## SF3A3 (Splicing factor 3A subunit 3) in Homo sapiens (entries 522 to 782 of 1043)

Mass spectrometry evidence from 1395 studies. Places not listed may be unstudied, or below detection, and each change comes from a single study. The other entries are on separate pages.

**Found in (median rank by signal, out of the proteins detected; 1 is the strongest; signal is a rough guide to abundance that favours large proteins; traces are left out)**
bronchial epithelial cells (Homo sapiens with Severe acute respiratory syndrome-related coronavirus)	rank 1200 of 5400 (1 study)
SK-OV-3 cells	rank 1000 of 3900 (5 studies, 320 to 2200)
bronchial epithelial cells	rank 1000 of 3700 (3 studies, 1000 to 1100)
NCI-H660 cells	rank 1600 of 9500 (1 study)
SUIT-2 cells	rank 800 of 2300 (2 studies, 720 to 880)
LN-18 cells	rank 790 of 2300 (1 study)
UPMM2 cells	rank 920 of 3000 (1 study)
granulosa cells	rank 1100 of 4000 (4 studies, 730 to 1700)
umbilical vein endothelial cells	rank 1100 of 4100 (6 studies, 590 to 1500)
PC-3 and PC-3M cells	rank 860 of 2600 (1 study)
colorectal tumor	rank 1100 of 4000 (5 studies, 890 to 1600)
HFE cells	rank 690 of 1700 (1 study)
RPE1 cells	rank 940 of 3000 (5 studies, 700 to 1100)
trophoblast stem cells	rank 1200 of 5200 (2 studies, 1100 to 1400)
LX-2 cells	rank 1500 of 7300 (2 studies, 1300 to 1600)
HD-MB03 cells	rank 1100 of 4300 (2 studies, 780 to 1500)
hepatic progenitor cells	rank 990 of 3400 (1 study)
WM-266-4 cells	rank 850 of 2500 (1 study)
microglia	rank 1500 of 7200 (1 study)
HCC1937 cells	rank 1100 of 4100 (1 study)
HPAC cells	rank 840 of 2400 (3 studies, 810 to 920)
breast	rank 880 of 2600 (5 studies, 670 to 2200)
PL45 cells	rank 860 of 2500 (1 study)
iPSC-derived microglia	rank 1400 of 6500 (3 studies, 1300 to 1900)
HFFF2 cells (Homo sapiens with Human betaherpesvirus 5)	rank 1400 of 6800 (1 study)
bile duct	rank 1200 of 4600 (1 study)
HFFF2 cells	rank 1400 of 6700 (1 study)
CD3+ T cells	rank 970 of 3100 (1 study)
conventional CD4+ T cells	rank 950 of 3000 (1 study)
OE19 cells	rank 1000 of 3200 (1 study)
monocyte-derived macrophages	rank 1300 of 5700 (7 studies, 1000 to 2000)
pancreatic neuroendocrine neoplasm	rank 1500 of 7000 (1 study)
MRC-5 cells	rank 1200 of 4700 (2 studies, 520 to 1900)
H1688 cells	rank 830 of 2200 (1 study)
mature monocyte-derived dendritic cells	rank 1100 of 3800 (1 study)
Hs 766T cells	rank 870 of 2400 (2 studies, 780 to 960)
SNU-387 cells	rank 1400 of 6300 (2 studies, 940 to 1900)
H226 cells	rank 1000 of 3100 (1 study)
thyroid gland	rank 1200 of 4100 (2 studies, 930 to 1400)
glioma stem cells	rank 1500 of 7000 (3 studies, 510 to 2000)
mature monocyte-derived dendritic cells (Homo sapiens with human herpesvirus 1)	rank 1100 of 3800 (1 study)
esophagus	rank 1100 of 3400 (5 studies, 55 to 1400)
monocyte-derived mature dendritic cells (Homo sapiens with Human alphaherpesvirus 2)	rank 1100 of 3900 (1 study)
SEM cells	rank 1700 of 8100 (1 study)
NUGC cells	rank 870 of 2200 (1 study)
brain microvascular endothelial cells	rank 1300 of 4900 (5 studies, 1200 to 1600)
olfactory neuroepithelial cells	rank 1000 of 2900 (1 study)
iPSC-derived midbrain dopaminergic neurons	rank 1500 of 6800 (2 studies, 1400 to 1600)
HFF-1 cells	rank 1300 of 4700 (4 studies, 1200 to 1300)
lung tumor	rank 1300 of 4700 (5 studies, 680 to 1500)
mature monocyte-derived dendritic cells (Homo sapiens with human herpesvirus 2)	rank 1200 of 3800 (1 study)
dermal fibroblasts	rank 1400 of 5300 (10 studies, middle half 1100 to 1800)
cortical neurons	rank 860 of 2200 (1 study)
HPDE cells	rank 940 of 2500 (1 study)
dermal microvascular endothelial cells	rank 1500 of 6700 (2 studies, 830 to 2200)
monocyte-derived mature dendritic cells (Homo sapiens with Human alphaherpesvirus 1)	rank 1200 of 3900 (1 study)
Capan-2 cells	rank 920 of 2400 (3 studies, 840 to 960)
mesenchymal stem cells	rank 1300 of 4800 (4 studies, 970 to 1700)
transplanted colon organoids	rank 1300 of 4700 (1 study)
AGS cells	rank 1400 of 5300 (3 studies, 1300 to 1600)
monocyte-derived mature dendritic cells	rank 1200 of 3900 (1 study)
melanoma tumor	rank 1000 of 2700 (1 study)
skin organoid epidermis	rank 1600 of 7100 (1 study)
cartilage chondrocytes	rank 1100 of 3100 (1 study)
astrocytes	rank 1200 of 4000 (3 studies, 1000 to 2200)
amniotic fluid cells	rank 1000 of 2700 (1 study)
breast tumor	rank 1200 of 4100 (7 studies, 760 to 1500)
CFPAC-1 cells	rank 900 of 2200 (2 studies, 840 to 970)
adipose-derived stem cells	rank 1100 of 3100 (1 study)
iPSC-derived astrocytes	rank 1600 of 6800 (4 studies, 1400 to 2000)
endometrium	rank 1200 of 4000 (1 study)
MKN cells	rank 930 of 2200 (1 study)
cardiac organoids	rank 1400 of 5200 (2 studies, 980 to 1900)
ovary	rank 1200 of 3600 (2 studies, 840 to 1500)
cholangiocytes	rank 1700 of 7500 (1 study)
bone marrow mesenchymal stromal cells	rank 1400 of 4800 (2 studies, 1100 to 1700)
cerebellum	rank 1200 of 3700 (5 studies, 980 to 2400)
SW1463 cells	rank 1900 of 8600 (1 study)
IGROV1 cells	rank 1400 of 5200 (1 study)
colorectal adenoma	rank 1500 of 5200 (2 studies, 1200 to 1700)
skin-derived mast cells	rank 1300 of 4100 (1 study)
pancreatic tumor epithelium	rank 1100 of 3200 (1 study)
H1944 cells	rank 1100 of 2700 (1 study)
C-33 A cells	rank 760 of 1400 (1 study)
KGN cells	rank 1300 of 4100 (3 studies, 1200 to 1700)
MRC-5 cells (Homo sapiens with Simian adenovirus Y25 with Severe acute respiratory syndrome coronavirus 2)	rank 1600 of 5900 (1 study)
testis	rank 1300 of 3900 (2 studies, 1200 to 1300)
epidermal keratinocytes	rank 1200 of 3400 (2 studies, 650 to 1700)
A549-hACE2 cells	rank 1700 of 6700 (1 study)
ascending colon	rank 980 of 2300 (1 study)
synovial fibroblasts	rank 1600 of 6000 (1 study)
colon mucosa	rank 1300 of 3700 (4 studies, 1100 to 1300)
primary hepatocytes	rank 1500 of 5400 (2 studies, 1300 to 1800)
A549-hACE2 cells (Homo sapiens with Severe acute respiratory syndrome coronavirus 2)	rank 1700 of 6700 (1 study)
stem cell-derived cardiomyocyte aggregates	rank 1300 of 4000 (1 study)
kidney tubules	rank 1500 of 5000 (1 study)
MFM223 and MDA-MB-231 cells	rank 1800 of 6900 (1 study)
hepatic stellate cells	rank 1700 of 6400 (1 study)
pelvis	rank 1600 of 5400 (1 study)
RERF-LC-KJ cells	rank 1200 of 3300 (1 study)
limbal epithelial stem cells	rank 1400 of 4100 (1 study)
air-liquid interface bronchial epithelial cultures (Homo sapiens with Rhinovirus C)	rank 940 of 1900 (1 study)
internal thoracic artery endothelial cells	rank 1200 of 3000 (1 study)
Tig120 fibroblasts	rank 1300 of 3500 (1 study)
organotypic epidermis	rank 1800 of 6700 (1 study)
prostate cancer organoids	rank 1800 of 7100 (1 study)
HMEC-1 cells	rank 1200 of 3300 (1 study)
OKF6/TERT1 cells	rank 1400 of 4100 (1 study)
cultured adipocytes	rank 1700 of 6000 (1 study)
aortic smooth muscle cells	rank 1600 of 5300 (1 study)
C3A cells	rank 1300 of 3400 (1 study)
lung	rank 1400 of 4000 (8 studies, middle half 1000 to 1600)
hCMEC/D3 cells	rank 1600 of 5500 (2 studies, 1600 to 1700)
Huh7 cells (Homo sapiens with Dengue virus)	rank 940 of 1800 (1 study)
nasal mucosa	rank 1400 of 4000 (1 study)
vertebra	rank 1700 of 5700 (1 study)
kidney tubulointerstitium	rank 1900 of 6800 (1 study)
anterior lens capsule	rank 1700 of 5500 (1 study)
Caco-2 cells	rank 1600 of 4900 (6 studies, 660 to 1700)
ES-2 cells	rank 1600 of 4800 (1 study)
jejunal enteroids	rank 1900 of 6700 (1 study)
iPSC-derived neurons	rank 1900 of 6800 (6 studies, 550 to 2500)
placenta barrier model	rank 1900 of 7000 (1 study)
lung alveoli	rank 950 of 1700 (1 study)
differentiated SH-SY5Y cells	rank 840 of 1300 (1 study)
teratoma	rank 1300 of 3400 (1 study)
meibomian gland carcinoma cells	rank 1400 of 3800 (1 study)
lymph node	rank 1000 of 2000 (1 study)
epidermis	rank 1100 of 2400 (2 studies, 1000 to 1300)
ileum	rank 1400 of 3500 (1 study)
monocyte-derived dendritic cells	rank 1100 of 2100 (1 study)
MCF7-TR cells	rank 1300 of 3100 (1 study)
neuroepithelial stem cells	rank 1300 of 3200 (1 study)
colon	rank 1600 of 4400 (7 studies, 1200 to 2100)
MDA-MB-415 cells	rank 1500 of 4000 (1 study)
B cells	rank 1300 of 2900 (3 studies, 760 to 1900)
pancreas	rank 1400 of 3600 (6 studies, 640 to 2600)
induced hepatocytes	rank 1800 of 5900 (1 study)
adrenal gland	rank 1900 of 6300 (3 studies, 1900 to 2300)
heart left ventricle	rank 2000 of 6800 (2 studies)
skin	rank 1400 of 3400 (9 studies, middle half 1200 to 1700)
liver spheroids	rank 1900 of 5900 (1 study)
podocytes	rank 1200 of 2700 (2 studies, 1100 to 1400)
differentiated neurons	rank 1400 of 3200 (1 study)
kidney	rank 1500 of 3900 (5 studies, 1100 to 2300)
honeycomb cyst airway	rank 1400 of 3500 (1 study)
NCI-H292 cells	rank 1100 of 2000 (1 study)
exocrine pancreas	rank 1900 of 5800 (2 studies, 1800 to 1900)
Huh7 cells (Homo sapiens with Zika virus)	rank 1000 of 1800 (1 study)
intestine	rank 1200 of 2400 (2 studies, 1000 to 1400)
Huh7 cells (Homo sapiens with Poliovirus)	rank 1000 of 1800 (1 study)
gingiva	rank 930 of 1400 (1 study)
UMRC-2 cells	rank 1200 of 2400 (1 study)
jejunal enterocytes	rank 1900 of 6200 (1 study)
macrophages	rank 1500 of 3600 (2 studies, 1300 to 1700)
prostate	rank 1300 of 2500 (3 studies, 1100 to 1700)
blood neutrophils	rank 1600 of 3800 (9 studies, middle half 1300 to 1700)
bone marrow mesenchymal progenitor cells	rank 1500 of 3500 (1 study)
placenta	rank 1300 of 2500 (1 study)
fibroblastic foci	rank 910 of 1300 (1 study)
pheochromocytoma cells	rank 1500 of 3600 (1 study)
intrahepatic cholangiocarcinoma cell lines	rank 1300 of 2700 (1 study)
mature scar	rank 960 of 1400 (1 study)
foreskin fibroblasts	rank 1400 of 3000 (3 studies, 1100 to 1400)
HFF-1 cells (Homo sapiens with Monkeypox virus)	rank 1400 of 3000 (1 study)
liver	rank 1800 of 4800 (17 studies, middle half 1500 to 2200)
OVSAHO cells	rank 1800 of 5000 (1 study)
pelvis bone marrow	rank 1900 of 5500 (1 study)
BxPC-3 cells	rank 1500 of 3300 (3 studies, 810 to 1500)
iPSC-derived macrophages	rank 1800 of 4500 (4 studies, 1700 to 1900)
myotubes	rank 1300 of 2500 (3 studies, 1100 to 1600)
HepaRG cells	rank 1300 of 2300 (2 studies, 900 to 1600)
myoblasts	rank 1400 of 2700 (2 studies, 1100 to 1600)
lung airway cells	rank 1000 of 1500 (1 study)
liver metastasis	rank 2200 of 7000 (1 study)
paraganglioma	rank 1600 of 3500 (1 study)
iris	rank 1400 of 2800 (1 study)
jejunal mucosa	rank 2200 of 6400 (1 study)
tumor interstitial fluid	rank 1300 of 2200 (1 study)
KURAMOCHI cells	rank 1900 of 5100 (1 study)
esophageal epithelium	rank 1300 of 2500 (1 study)
intermediate monocytes	rank 1700 of 4100 (1 study)
thyroid	rank 1200 of 1900 (1 study)
intestinal organoid monolayers (Homo sapiens with microbial community)	rank 2200 of 6300 (1 study)
myoblasts (Homo sapiens with Zika virus)	rank 1600 of 3300 (1 study)
pancreatic islets	rank 1900 of 4700 (3 studies, 1800 to 2400)
ReN-derived astrocytes	rank 1300 of 2300 (1 study)
kidney cortex	rank 1900 of 4600 (2 studies, 1800 to 2000)
neutrophils	rank 1600 of 3200 (3 studies, 1500 to 2000)
skull	rank 1800 of 4200 (2 studies, 1600 to 2100)
Purkinje cells	rank 1600 of 3400 (1 study)
small airway	rank 1500 of 2600 (1 study)
pancreatic β-like cell spheroids	rank 1400 of 2400 (1 study)
pleura	rank 2100 of 5500 (1 study)
CHP-212 cells	rank 1300 of 1900 (1 study)
glioblastoma tumor	rank 1600 of 3100 (1 study)
subcutaneous adipose tissue	rank 2000 of 4800 (2 studies, 1600 to 2400)
adrenal medulla	rank 1400 of 2400 (1 study)
pancreatic stroma	rank 2100 of 5300 (1 study)
prefrontal cortex	rank 2700 of 8500 (1 study)
cardiac fibroblasts	rank 1700 of 3200 (2 studies, 1300 to 2100)
exocrine pancreas parenchyma	rank 1500 of 2500 (1 study)
hepatocytes	rank 1800 of 3500 (7 studies, 1500 to 2400)
intracellular in epithelial cells (Pseudomonas aeruginosa with Homo sapiens)	rank 1900 of 4200 (1 study)
WI-38 cells	rank 1500 of 2500 (1 study)
colon submucosa/wall	rank 1600 of 3000 (1 study)
right atrium	rank 2200 of 5200 (2 studies, 1900 to 2400)
circulating osteoprogenitor cells	rank 1600 of 2900 (1 study)
myospheres	rank 1500 of 2500 (1 study)
brown adipocytes	rank 1700 of 3100 (1 study)
adipose tissue mast cells	rank 1700 of 3000 (1 study)
CaOV3 cells	rank 2200 of 5000 (1 study)
alveolar type 2 epithelial cells	rank 1600 of 2600 (1 study)
soleus muscle	rank 1800 of 3600 (1 study)
bronchoalveolar lavage fluid	rank 2100 of 4600 (1 study)
frontal cortex	rank 2300 of 5500 (2 studies, 1800 to 2800)
urinary bladder	rank 2100 of 4600 (1 study)
NIH:OVCAR-3 cells	rank 2200 of 4900 (1 study)
mitral valve	rank 1700 of 3000 (1 study)
RMG-1 cells	rank 1600 of 2500 (1 study)
colon goblet cells	rank 2700 of 6800 (1 study)
medulla oblongata	rank 1800 of 2900 (1 study)
mammary xenograft tumor (Homo sapiens with Mus musculus)	rank 3000 of 8100 (1 study)
dorsolateral prefrontal cortex	rank 1800 of 2800 (1 study)
olfactory mucosa	rank 1900 of 3300 (1 study)
hepatocyte spheroids	rank 1900 of 3200 (3 studies, 1900 to 2100)
high-grade glioma	rank 2000 of 3500 (2 studies, 1300 to 2600)
nasal epithelium ALI culture	rank 2200 of 4300 (1 study)
low-grade serous ovarian cancer cells	rank 2000 of 3400 (1 study)
nasal epithelium ALI culture (Homo sapiens with Severe acute respiratory syndrome coronavirus 2)	rank 2200 of 4300 (1 study)
epithelium overlying fibroblastic foci	rank 1700 of 2500 (1 study)
interventricular septum	rank 2500 of 5400 (1 study)
perirhinal cortex	rank 2400 of 4900 (1 study)
brain	rank 2400 of 4900 (4 studies, 2300 to 2600)
rectal cancer	rank 2200 of 4000 (1 study)
hippocampal graft (Homo sapiens with Mus musculus)	rank 3100 of 7600 (1 study)
thoracic aorta	rank 2900 of 6800 (1 study)
left ventricle	rank 2500 of 5000 (5 studies, 2300 to 3400)
stratum corneum	rank 2200 of 3500 (1 study)
left atrium	rank 2600 of 5300 (1 study)
prostate tumor orthograft (Homo sapiens with Mus musculus)	rank 2000 of 3000 (1 study)
skin mast cells	rank 2000 of 2900 (1 study)
femoral artery	rank 2300 of 3600 (1 study)
meninges	rank 2100 of 3100 (1 study)
carotid atherosclerotic plaque	rank 2600 of 4400 (1 study)
skull bone marrow	rank 2500 of 4300 (1 study)
occipital artery	rank 2500 of 4200 (1 study)
skeletal muscle myotubes	rank 2200 of 3300 (1 study)
entorhinal cortex	rank 2700 of 4800 (1 study)
myocardium	rank 3100 of 6000 (1 study)
temporal artery	rank 2600 of 4200 (1 study)
white matter	rank 3300 of 6900 (1 study)
CA1 region of hippocampus	rank 2900 of 5300 (1 study)
right atrial appendage	rank 2500 of 3900 (1 study)
occipital cortex	rank 2500 of 3800 (1 study)
HFF cells infected with parasites (Toxoplasma gondii with Homo sapiens)	rank 2700 of 4000 (1 study)
germinal vesicle oocytes	rank 3300 of 6000 (1 study)
heart	rank 2800 of 4400 (3 studies, 1400 to 3000)
vertebra bone marrow	rank 3200 of 5400 (1 study)
temporal cortex	rank 3200 of 5300 (1 study)
hippocampus	rank 2900 of 4200 (3 studies, 2600 to 2900)